Tc00.1047053503897.70 – Uncharacterized protein in Trypanosoma cruzi

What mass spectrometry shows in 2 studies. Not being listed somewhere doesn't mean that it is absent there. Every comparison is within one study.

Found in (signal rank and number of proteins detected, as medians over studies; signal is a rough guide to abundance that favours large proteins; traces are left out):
• amastigotes	no. 1100 of 4700 (1 study)
• cultured cells (Trypanosoma cruzi with Rattus norvegicus)	no. 970 of 3100 (1 study)
• trypomastigotes	no. 1900 of 3400 (1 study)
• cultured cells	no. 1900 of 3200 (1 study)
• epimastigotes	no. 3500 of 7500 (1 study)

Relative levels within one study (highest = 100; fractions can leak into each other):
• amastigotes 100, trypomastigotes 54, epimastigotes 24

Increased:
• amastigote vs epimastigote stage — Trypanosoma cruzi CL Brener parasites — 4.1x (n=8)
• amastigotes vs epimastigotes — Trypanosoma cruzi Sylvio X10 amastigotes purified from infected H9-C2 cardiomyocyte cultures vs Trypanosoma cruzi Sylvio X10 epimastigotes from axenic culture — 2.7x (n=4)

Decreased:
• metacyclic trypomastigotes vs epimastigotes — Trypanosoma cruzi Sylvio X10 metacyclic trypomastigotes purified from culture vs Trypanosoma cruzi Sylvio X10 epimastigotes from axenic culture — 1.6x (n=4)